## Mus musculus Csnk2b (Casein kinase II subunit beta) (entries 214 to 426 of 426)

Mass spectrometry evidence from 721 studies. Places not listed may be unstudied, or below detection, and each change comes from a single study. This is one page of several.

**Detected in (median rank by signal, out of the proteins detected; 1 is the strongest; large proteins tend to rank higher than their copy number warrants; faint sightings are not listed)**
• KPK cells; rank 1400 of 3700 (1 study)
• muscle stem cells; rank 1800 of 5900 (2 studies, 1300 to 2300)
• naive CD4+ T cells; rank 1500 of 3800 (3 studies, 1300 to 1600)
• skeletal muscle; rank 1500 of 3700 (10 studies, middle half 1400 to 1600)
• bone marrow-derived macrophages; rank 1800 of 5600 (10 studies, middle half 1500 to 2200)
• late 1-cell embryo; rank 1800 of 5200 (2 studies, 1600 to 2000)
• gonadal white adipocytes; rank 2200 of 7600 (1 study)
• epididymal white adipose tissue; rank 1900 of 5500 (4 studies, 1500 to 2100)
• macrophages; rank 1900 of 5500 (2 studies, 1200 to 2500)
• tail tendon; rank 1200 of 2300 (1 study)
• subcutaneous white adipose tissue; rank 2000 of 6100 (3 studies, 1700 to 2300)
• KP-1 cells; rank 1500 of 3600 (1 study)
• skin fibroblasts; rank 1900 of 5400 (1 study)
• Th2 cells; rank 2200 of 7200 (2 studies, 1700 to 2700)
• Y1 cells; rank 1500 of 3400 (1 study)
• LLC cells; rank 1900 of 5500 (1 study)
• lymph node fibroblastic reticular cells; rank 1300 of 2800 (1 study)
• ileum; rank 2000 of 6100 (1 study)
• germinal vesicle oocytes; rank 1600 of 3800 (2 studies, 1000 to 2100)
• back skin; rank 1500 of 3600 (1 study)
• osteoclasts; rank 1500 of 3400 (1 study)
• lung fibroblasts; rank 2200 of 7100 (1 study)
• corpus callosum; rank 1900 of 5100 (2 studies, 1500 to 2200)
• monocytic MDSCs; rank 1100 of 1900 (1 study)
• prostate; rank 1500 of 3100 (2 studies, 1400 to 1600)
• pancreas; rank 2300 of 7400 (2 studies, 1900 to 2700)
• oocytes and preimplantation embryos; rank 1400 of 2600 (1 study)
• left atrium; rank 2000 of 5500 (1 study)
• liver; rank 2000 of 5200 (73 studies, middle half 1700 to 2400)
• metaphase II oocytes; rank 1100 of 1600 (1 study)
• colon; rank 1700 of 3900 (9 studies, middle half 1400 to 1800)
• left ventricle; rank 1900 of 4900 (4 studies, 1600 to 2600)
• pulmonary artery smooth muscle cells; rank 1300 of 2200 (1 study)
• CT26 cells; rank 1300 of 2100 (1 study)
• aorta; rank 1900 of 4400 (3 studies, 1800 to 2500)
• ventral tegmental area; rank 1600 of 3200 (1 study)
• colon epithelium (Mus musculus with Citrobacter rodentium); rank 2300 of 6300 (1 study)
• cortical astrocytes; rank 1800 of 3900 (2 studies, 730 to 2800)
• muscle satellite cells; rank 1500 of 2700 (1 study)
• heart; rank 1900 of 4200 (26 studies, middle half 1600 to 2300)
• spinal cord macrophages; rank 2600 of 8400 (1 study)
• colon epithelial cells; rank 2200 of 5800 (4 studies, 1000 to 3700)
• Pfa1 cells; rank 1900 of 4100 (1 study)
• diaphragm; rank 2300 of 6100 (1 study)
• forebrain; rank 2000 of 4700 (2 studies, 920 to 3100)
• gastrocnemius muscle; rank 1800 of 3800 (4 studies, 650 to 2000)
• embryo head; rank 2500 of 7400 (1 study)
• kidney; rank 2200 of 5500 (22 studies, middle half 1500 to 2500)
• brown adipose tissue; rank 2100 of 5000 (8 studies, middle half 1800 to 2200)
• right atrium; rank 2200 of 5500 (1 study)
• right ventricle; rank 2100 of 4900 (3 studies, 1600 to 2300)
• kidney glomerulus; rank 2800 of 8800 (1 study)
• bone marrow-derived macrophages (Mus musculus with Mycobacterium avium); rank 1400 of 2100 (1 study)
• triceps brachii muscle; rank 1400 of 2000 (1 study)
• alveolar macrophages; rank 1900 of 4000 (1 study)
• cecum; rank 2000 of 4200 (1 study)
• proximal colon; rank 2400 of 5900 (1 study)
• quadriceps muscle; rank 2100 of 4700 (2 studies, 2000 to 2300)
• distal colon; rank 2400 of 6000 (1 study)
• Th17 cells; rank 2100 of 4600 (2 studies, 1200 to 3100)
• B cells; rank 2500 of 6000 (3 studies, 1600 to 3300)
• saliva; rank 1700 of 2700 (1 study)
• tendon; rank 1900 of 3600 (1 study)
• circle of Willis; rank 2000 of 4000 (1 study)
• cardiomyocytes; rank 2500 of 5800 (2 studies, 2400 to 2600)
• heart left ventricle; rank 2100 of 4200 (3 studies, 1900 to 2700)
• RAW264.7 cells (Mus musculus with Streptococcus suis); rank 1700 of 2800 (1 study)
• alveolar type 2 cells; rank 2000 of 3700 (1 study)
• submandibular gland; rank 2100 of 3900 (1 study)
• superior mesenteric artery; rank 1700 of 2400 (1 study)
• colon (Mus musculus with Citrobacter rodentium); rank 2300 of 4700 (1 study)
• liver endothelial cells; rank 2200 of 4100 (1 study)
• tibialis anterior muscle; rank 1900 of 3000 (1 study)
• reprogrammed hepatocytes; rank 2100 of 3800 (1 study)
• N9 microglia; rank 2800 of 6300 (1 study)
• forebrain excitatory neurons; rank 2400 of 4700 (1 study)
• peripheral nerve; rank 1900 of 2900 (1 study)
• sublingual gland; rank 2200 of 3900 (1 study)
• muscle; rank 2200 of 3500 (2 studies, 2100 to 2300)
• thoracic aorta; rank 3400 of 7900 (1 study)
• kidney tubules; rank 3000 of 6100 (2 studies, 2300 to 3600)
• midbrain; rank 2800 of 5100 (1 study)
• visceral adipose tissue; rank 3100 of 6400 (2 studies, 2500 to 3800)
• subcutaneous adipose tissue; rank 3400 of 6200 (2 studies, 2100 to 4700)
• blood myeloid cells; rank 3700 of 6000 (1 study)
• tenocytes; rank 4100 of 6200 (1 study)

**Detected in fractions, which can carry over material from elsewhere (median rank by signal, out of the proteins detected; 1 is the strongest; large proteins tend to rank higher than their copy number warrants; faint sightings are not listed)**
• B16-F10 cells, protein aggregates; rank 7 of 1400 (1 study)
• cortical neuron neurites, neurites; rank 150 of 4500 (1 study)
• kidney, nuclear extract; rank 300 of 7200 (1 study)
• cortical neuron soma, soma; rank 300 of 5800 (1 study)
• lung, nuclear extract; rank 430 of 7400 (1 study)
• liver, nuclear extract; rank 450 of 6500 (1 study)
• Neuro-2a cells, insoluble fraction; rank 190 of 800 (1 study)
• C2C12 cells, nucleus; rank 530 of 5800 (1 study)
• embryonic fibroblasts, chromatin gradient fraction 5; rank 170 of 570 (1 study)
• B16-F10 cells, extracellular vesicles; rank 310 of 1500 (1 study)
• embryonic stem cells, ribosome-associated proteins; rank 220 of 730 (1 study)
• mesothelial cells, cytosol; rank 540 of 4200 (1 study)
• cerebral cortex, cytosol; rank 760 of 8200 (1 study)
• neocortex, 80S ribosomes; rank 420 of 2200 (1 study)
• brain, pericentric heterochromatin; rank 490 of 2800 (1 study)
• embryonic stem cells, nucleus; rank 700 of 5400 (2 studies, 560 to 840)
• hippocampus, cytosol; rank 870 of 7800 (1 study)
• brain, nucleus; rank 550 of 3100 (1 study)
• cerebral cortex, synaptosomes; rank 900 of 8100 (1 study)
• small intestinal epithelial cells, cytosol; rank 720 of 4900 (1 study)
• cortical neurons, membranes; rank 450 of 1900 (1 study)
• brown adipocytes, mitochondria; rank 590 of 3200 (1 study)
• GT1-7 cells, light organelle pellet; rank 630 of 3500 (1 study)
• embryonic fibroblasts, chromatin gradient fraction 4; rank 460 of 1900 (1 study)
• embryonic stem cells, nuclear extract; rank 610 of 3200 (2 studies, 590 to 630)
• lung, extracellular vesicles; rank 650 of 3600 (1 study)
• adipocytes, extracellular vesicles; rank 450 of 1800 (1 study)
• bone marrow neutrophils, neutrophil extracellular traps (Mus musculus with SFTS virus); rank 710 of 4200 (1 study)
• pachytene/diplotene/diakinesis spermatocytes, chromatin; rank 500 of 2000 (1 study)
• hepatic stellate cells, cytosol; rank 620 of 3100 (1 study)
• liver, pericentric heterochromatin; rank 520 of 2100 (1 study)
• hippocampus, synaptosomes; rank 920 of 6600 (2 studies, 830 to 1000)
• GT1-7 cells, mitochondria; rank 680 of 3400 (1 study)
• spinal cord, insoluble fraction; rank 720 of 3800 (1 study)
• C2C12 cells, cytoplasm; rank 980 of 6900 (1 study)
• neocortex, polysomes; rank 520 of 2000 (1 study)
• embryonic stem cells, chromatin; rank 880 of 5600 (2 studies, 830 to 940)
• liver, nucleus; rank 640 of 2800 (1 study)
• mesothelial cells, membranes; rank 950 of 6000 (1 study)
• J774 macrophages, light membranes; rank 690 of 3100 (1 study)
• forebrain excitatory neurons, nucleus; rank 590 of 2100 (1 study)
• bone marrow neutrophils, neutrophil extracellular traps; rank 880 of 4600 (1 study)
• bone marrow, cytoplasm; rank 1200 of 7300 (1 study)
• hepatic stellate cells, membranes; rank 860 of 3900 (1 study)
• small intestinal epithelial cells, membranes; rank 1100 of 6400 (1 study)
• brain, synaptoneurosomes; rank 930 of 4300 (1 study)
• striatum, synaptic membranes; rank 710 of 2400 (1 study)
• stem cells, chromatin; rank 960 of 4300 (1 study)
• frontal cortex, synaptosomes; rank 810 of 3000 (1 study)
• T-cell blasts, exosomes; rank 890 of 3500 (1 study)
• brain microvessels, microvascular fragments; rank 1400 of 9100 (1 study)
• embryonic stem cells, cytosol; rank 880 of 3300 (1 study)
• retina outer nuclear layer, outer nuclear layer; rank 890 of 3200 (1 study)
• brain, extracellular vesicles; rank 990 of 3700 (1 study)
• early differentiated embryonic stem cells, chromatin; rank 1100 of 4200 (1 study)
• inferior colliculus, synaptosome-enriched P2 fraction; rank 1200 of 4700 (1 study)
• cerebral cortex, synaptoneurosomes; rank 1700 of 8600 (1 study)
• striatum, synaptosomes; rank 1800 of 7800 (1 study)
• brain endothelial cells, extracellular vesicles; rank 1500 of 4900 (1 study)
• liver, cytoplasm; rank 1900 of 6600 (1 study)
• bone marrow, membranes; rank 2400 of 8500 (1 study)

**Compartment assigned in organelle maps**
• cytoplasm (UniProt gives nucleus); liver

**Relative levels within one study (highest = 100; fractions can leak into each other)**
• thymus 100, spleen 65, lung 25
• BV-2 cells 100, microglia 75, cultured microglia 37
• brain 100, liver 50, kidney 48
• brain 100, lung 54, large intestine 50, skeletal muscle 50, down to spleen 22

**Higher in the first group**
• primary B cells from mouse lymph nodes, activated in culture; LPS + IL-4 stimulation vs naive: 3.6x (n=3)
• primary B cells from mouse lymph nodes; activated vs naive: 1.7x (n=3)
• CD19+ B cells sorted from lymph nodes of adult C57BL/6 mice; LPS and IL-4 (24 h) vs naive: 1.6x (n=3)
• B cells purified from lymph nodes of adult C57BL/6 mice; anti-CD40 (40 h) vs naive: 1.5x (n=3)
• B cells purified from lymph nodes of adult C57BL/6 mice; anti-CD40 + IL-4 (40 h) vs naive: 1.8x (n=3)
• B cells purified from lymph nodes of adult C57BL/6 mice; anti-IgM (40 h) vs naive: 1.9x (n=3)
• B cells purified from lymph nodes of adult C57BL/6 mice; anti-IgM + anti-CD40 (40 h) vs naive: 1.9x (n=3); this study has 2 more such comparisons
• blastocysts from C57BL/6J female x PWK/PhJ male mice, cultured in vitro from 8-cell embryos vs full-grown oocytes of C57BL/6J female mice; blastocyst vs full-grown oocyte: 2.4x (n=2)
• ribosome-associated proteins enriched by RAPIDASH from mouse E14 embryonic stem cells vs ribosome-containing sucrose cushion pellet from mouse E14 embryonic stem cells; RAPIDASH eluate vs sucrose cushion pellet: 1.6x (n=3)
• immortalized mouse macrophages with CRISPR MARCKS knockout; LPS (6 h) vs untreated, in MARCKS knockout cells: 1.5x (n=3)
• matrix vesicles isolated from extracellular matrix of MC3T3-E1 mouse osteoblast cultures; day 21 vs day 7 of osteogenic differentiation: 2.5x (n=3)
• allograft tumors of mouse melanoma cells grown in C57BL/6 mice; Ndufs4 knockout vs non-targeting control: 1.4x (n=4)
• phagosomes isolated from RAW264.7 mouse macrophages; IFN-γ activation vs resting: 5.3x (n=3)

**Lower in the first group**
• adipocyte-derived extracellular vesicles from epididymal white adipose tissue of male C57BL/6J mice, isolated by ultracentrifugation; obese vs lean mice, ultracentrifugation-isolated AdEVs: 1.9x (n=4)
• membrane fraction of bone marrow cells from INR leukemic mice co-cultured with bone marrow endothelial cells; Compound 27 Elovl1 inhibitor (7 days) vs vehicle: 1.7x (n=3)
• mouse E14Tg2a embryonic stem cells; epiblast-like stem cells (72 h) vs 2iL ground state: 1.6x (n=3)
• mouse E14Tg2a embryonic stem cells; 2iL to serum/LIF for 3 days vs 2iL: 1.6x (n=3)
• hearts of mice; Rbm20-R636Q homozygous (DCM) vs wild type, both given PBS: 1.5x (n=4)
• neutrophils differentiated from mouse Hoxb8 cells for 4 days vs mouse Hoxb8 cell-derived progenitors, before differentiation; day 4 neutrophils vs day 0 progenitors, control cells: 1.6x (n=3)
• intestinal epithelial cells isolated from the colon of mice; wild-type Citrobacter rodentium infection vs uninfected: 1.4x (n=2)
• kidney of C57BL/6J mice; 4 weeks vs 1 week of age: 1.6x (n=10)
• mouse embryonic fibroblast (MEF) cells; osmotic stress (sucrose 450 mosm/L, 24 h) vs control medium, both mock transfected: 2.3x (n=5)
• mouse embryonic fibroblast (MEF) cells; osmotic stress (sucrose 450 mosm/L, 24 h) vs control medium, both Bpgm knockdown: 1.9x (n=5)
• SILAC heavy-labelled mouse MIN6 insulinoma cells; lean-mouse adipocyte EVs (ultracentrifugation) vs vehicle: 1.5x (n=4)
• SILAC heavy-labelled mouse MIN6 insulinoma cells; obese-mouse adipocyte EVs (ultracentrifugation) vs vehicle: 1.6x (n=4)
• mouse NIH-3T3 fibroblasts; valinomycin with oleic acid vs valinomycin alone: 14x (n=3)
• oocytes isolated from mouse ovaries; postnatal day 5 vs day 2: 1.6x (n=6)
• testis of 11-month-old male mice; human aromatase overexpression (AROM+) vs wild type: 1.6x (n=3)

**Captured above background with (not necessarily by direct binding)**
• immunoprecipitates from the cytoplasmic fraction of mouse B16 melanoma cells; anti-EZH2 pull-down vs IgG control: quantified only in EZH2 IP (n=3)
• anti-FLAG pull-downs from mouse C2C12 myotubes expressing FLAG-C18ORF25 vs anti-FLAG pull-downs from mouse C2C12 myotubes expressing FLAG-GFP; FLAG-C18ORF25 pull-down vs FLAG-GFP alone, basal state: 130x (n=4)
• anti-AP-2 alpha and control IgG immunoprecipitates from cerebellum of 8-week-old wild-type mice; AP-2 alpha immunoprecipitation vs control IgG immunoprecipitation: quantified only in AP-2 alpha IP (n=4)
• BioID streptavidin pull-downs from cultured mouse cortical neurons; MECP2 BioID pull-down vs luciferase BioID control: 2.7x (n=3)
• anti-FLAG pull-downs from nuclear extracts of mouse E14 embryonic stem cells; Mta3-FLAG pull-down vs untagged control pull-down: 2.1x (n=3, technical repeats)
• anti-FLAG immunoprecipitates from mouse embryonic stem cells; tagged Ago2 pull-down vs untagged control: quantified only in Ago2 bait (n=3)
• anti-mAID pull-downs from nuclear extracts of mouse embryonic stem cells with endogenous BRD2-mAID-V5; BRD2 (anti-mAID) pull-down vs IgG control: quantified only in BRD2 pull-down (n=3)
• immunoprecipitates from mouse hippocampus extract; anti-α1 IP vs anti-Gria2/3 control IP: 4.2x (n=4)
• immunoprecipitates from liver nuclear extracts of mice; anti-PER2 immunoprecipitation vs IgG control, wild-type extract: 2.7x (n=2)
• immunoprecipitates from liver nuclear extracts of mice; anti-PER2 immunoprecipitation from wild-type vs Per1/2 knockout extract: 2.4x (n=2)
• ChIP pull-downs of crosslinked chromatin from mouse liver; TRF2 ChIP vs IgG ChIP: quantified only in TRF2 ChIP (n=4)
• immunoprecipitates from mouse olfactory bulb extract; anti-α1 IP vs anti-Gria2/3 control IP: 3.6x (n=4)
• sciatic nerve axoplasm of mice, pulled down with biotinylated RNA; B2 SINE 5' fragment RNA pull-down vs biotin-only pull-down: 2.7x (n=3)
• sciatic nerve axoplasm of mice, pulled down with biotinylated RNA; B2 SINE 3' fragment RNA pull-down vs biotin-only pull-down: 2.3x (n=3)

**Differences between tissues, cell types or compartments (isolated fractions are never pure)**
• Mus musculus 4T1 cells; big EVs vs small EVs: 2.8x higher (n=3)
• extracellular vesicles from mouse 4T1 breast cancer cells; MoVes vs small EVs: 1.7x higher (n=3)
• Mus musculus; brain capillary fraction vs whole brain lysate: 1.5x higher (n=4)
• Mus musculus; isolated brain endothelial cells vs full brain tissue: 1.9x lower (n=4)
• Mus musculus; kidney vs brain: 1.8x lower (n=2)
• Mus musculus; kidney vs brain: 2.1x lower (n=2)
• Mus musculus nuclear extract; kidney vs liver, ZT4: 1.5x higher (n=3)
• Mus musculus; Lgr5-high cells vs Lgr5-low cells: 1.7x higher (n=12)
• Mus musculus; liver vs brain: 1.4x lower (n=2)
• Mus musculus; liver vs brain: 2x lower (n=2)
• Mus musculus membranes; lung vs liver: 6.7x lower (n=3)
• Mus musculus; mesangial cells vs endothelial cells: 1.5x higher (n=5)
• Mus musculus; outer nuclear layer vs photoreceptor segments, in control mice: 1.7x higher (n=6)
• Mus musculus T-cell blasts; exosomes vs parental cell lysate: 2.6x higher (n=3)
• soleus muscle of mice, dissected into parts; tendon vs central muscle: 2.2x lower (n=4)
• soleus muscle of mice, dissected into parts; tendon vs muscle-tendon junction: 2x lower (n=4)

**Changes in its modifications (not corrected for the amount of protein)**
• S209 phosphorylation (P67871): mouse 3T3-L1 adipocytes differentiated in culture; chronic insulin vs untreated, both insulin-stimulated: 1.6x higher (n=4)
• S3 phosphorylation (P67871): hearts of 15-week-old male FVB mice; ErbB2 knock-in with ERRα knockout vs wild type: quantified only in Wild type (n=5)
• S4 phosphorylation (P67871): mouse embryonic stem cells (E14TG2a) differentiated towards epiblast-like cells; 72 h of epiblast-like cell induction vs untreated: 8.3x higher (n=4)